COPA – Coatomer subunit alpha, Macaca fascicularis

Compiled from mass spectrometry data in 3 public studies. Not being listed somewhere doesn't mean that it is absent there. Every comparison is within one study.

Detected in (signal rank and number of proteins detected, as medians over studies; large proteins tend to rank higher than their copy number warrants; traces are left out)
* spinal cord; no. 850 of 5200 (1 study)
* cerebral cortex; no. 900 of 5300 (1 study)
* liver; no. 1200 of 4300 (1 study)

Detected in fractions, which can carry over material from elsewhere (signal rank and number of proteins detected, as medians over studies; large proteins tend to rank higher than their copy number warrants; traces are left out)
* cerebral cortex, synaptosomes; no. 2100 of 7900 (1 study)